PCMP-H63, Pentatricopeptide repeat-containing protein At4g32450, mitochondrial in Arabidopsis thaliana

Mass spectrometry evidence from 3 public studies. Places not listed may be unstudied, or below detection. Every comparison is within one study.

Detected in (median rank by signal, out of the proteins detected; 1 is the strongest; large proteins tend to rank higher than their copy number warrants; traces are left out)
- seed [#4500 of 7800 (1 study)]

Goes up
- ciaf1-1 mutant vs wild type Col-0 [leaves of mature rosette of Arabidopsis thaliana]: 1.3x (n=2)

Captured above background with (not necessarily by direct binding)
- mtIF3-HA pull-down vs wild-type control pull-down [anti-HA pull-downs from mitochondria purified from Arabidopsis thaliana]: quantified only in mtIF3-HA (n=2)